# COTL1 – coactosin-like F-actin binding protein 1, Equus caballus

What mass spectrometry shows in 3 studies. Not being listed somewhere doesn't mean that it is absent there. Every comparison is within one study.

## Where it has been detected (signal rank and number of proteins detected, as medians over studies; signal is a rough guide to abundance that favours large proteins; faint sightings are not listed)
- common digital extensor tendon: rank 790 of 3800 (1 study)
- superficial digital flexor tendon: rank 900 of 4600 (1 study)
- deep digital flexor tendon: rank 1100 of 3900 (1 study)
- right atrium: rank 2000 of 3900 (2 studies, 1700 to 2200)
- left atrium: rank 2200 of 3800 (2 studies, 1800 to 2600)
- right ventricle: rank 2500 of 4600 (1 study)
- left ventricle: rank 2700 of 4500 (1 study)